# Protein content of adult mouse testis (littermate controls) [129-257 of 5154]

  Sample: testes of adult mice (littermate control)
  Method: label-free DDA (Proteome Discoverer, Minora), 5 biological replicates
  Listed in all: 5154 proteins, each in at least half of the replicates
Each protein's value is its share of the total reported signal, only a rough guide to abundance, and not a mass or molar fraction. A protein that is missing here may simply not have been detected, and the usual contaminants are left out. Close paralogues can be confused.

129. Nme1 — 0.12%
130. Cyp17a1 — 0.11%
131. Canx — 0.11%
132. Fabp3 — 0.11%
133. Pfn1 — 0.11%
134. Fbp1 — 0.11%
135. Vcl — 0.11%
136. H1-1 — 0.11%
137. Me1 — 0.11%
138. Dnpep — 0.11%
139. Gsta4 — 0.11%
140. Slc2a3 — 0.1%
141. Eif4a1 — 0.1%
142. Srsf1 — 0.1%
143. Spata20 — 0.1%
144. Pcbp2 — 0.1%
145. Cs — 0.1%
146. Rack1 — 0.1%
147. Gpi — 0.099%
148. Thop1 — 0.099%
149. Hspa9 — 0.099%
150. Sord — 0.098%
151. Pgam1 — 0.098%
152. Sqor — 0.096%
153. Serpina1c — 0.095%
154. Atp2a2 — 0.095%
155. Rab1a — 0.095%
156. Sdha — 0.095%
157. Matr3 — 0.095%
158. Ptges3 — 0.094%
159. Akap3 — 0.094%
160. Acly — 0.093%
161. Cox4i1 — 0.093%
162. NM_146130_1-Hnrnpa3_cds — 0.092%
163. Map4 — 0.091%
164. Uba1 — 0.091%
165. Park7 — 0.091%
166. Tdrd6 — 0.09%
167. Rps3a — 0.089%
168. Hadhb — 0.089%
169. Immt — 0.089%
170. Kiaa1210 — 0.089%
171. Uqcrc1 — 0.087%
172. Acyp1 — 0.087%
173. P4hb — 0.087%
174. Myh11 — 0.087%
175. Pcbp1 — 0.087%
176. Acsbg1 — 0.087%
177. Anxa2 — 0.087%
178. Pdia4 — 0.087%
179. Top2a — 0.085%
180. Rplp0 — 0.085%
181. Uqcrc2 — 0.085%
182. Rps2 — 0.084%
183. Cby2 — 0.083%
184. Tomm34 — 0.083%
185. Numa1 — 0.082%
186. Ldha — 0.081%
187. Dhx9 — 0.081%
188. Eif5a — 0.081%
189. Tbcb — 0.08%
190. Plec — 0.08%
191. Ncl — 0.08%
192. Suclg1 — 0.08%
193. Idh1 — 0.08%
194. Prdx6 — 0.08%
195. Vapa — 0.079%
196. H2bc18 — 0.079%
197. Arf3 — 0.079%
198. Hspa1l — 0.079%
199. Ap1b1 — 0.079%
200. Prdx2 — 0.078%
201. Ptbp2 — 0.078%
202. Kpnb1 — 0.078%
203. Isyna1 — 0.078%
204. Slc25a3 — 0.077%
205. Mtch2 — 0.077%
206. Slc25a4 — 0.076%
207. Ywhaq — 0.076%
208. Hars1 — 0.076%
209. Ahcy — 0.076%
210. Akr1b8 — 0.076%
211. Tubb5 — 0.075%
212. Arf2 — 0.075%
213. Dld — 0.074%
214. Vars1 — 0.074%
215. Atp2b4 — 0.074%
216. Mpi — 0.073%
217. 66511791-66513675(+) — 0.073%
218. Hk1 — 0.073%
219. Cse1l — 0.072%
220. Rpl3 — 0.072%
221. Hpx — 0.071%
222. Pgd — 0.071%
223. Pa2g4 — 0.071%
224. Lancl1 — 0.071%
225. Rpn1 — 0.07%
226. Fasn — 0.07%
227. Pspc1 — 0.07%
228. Rpl7a — 0.07%
229. Tktl2 — 0.07%
230. Sfpq — 0.07%
231. H1-6 — 0.07%
232. Shcbp1l — 0.069%
233. Eprs1 — 0.068%
234. Rps9 — 0.068%
235. Hnrnph1 — 0.068%
236. Nudc — 0.068%
237. Tpi1 — 0.068%
238. Manf — 0.068%
239. Rpl13 — 0.068%
240. Hagh — 0.068%
241. Rpl4 — 0.067%
242. Ugt1a6 — 0.067%
243. Acaa2 — 0.067%
244. Gmps — 0.066%
245. Ace — 0.065%
246. Asap2 — 0.065%
247. Irgc — 0.065%
248. Pdilt — 0.064%
249. Acat1 — 0.064%
250. Cabs1 — 0.064%
251. Psma1 — 0.064%
252. C3 — 0.063%
253. Rpl6 — 0.063%
254. Eef1d — 0.063%
255. Ndufs1 — 0.062%
256. Xpnpep1 — 0.062%
257. Sptan1 — 0.062%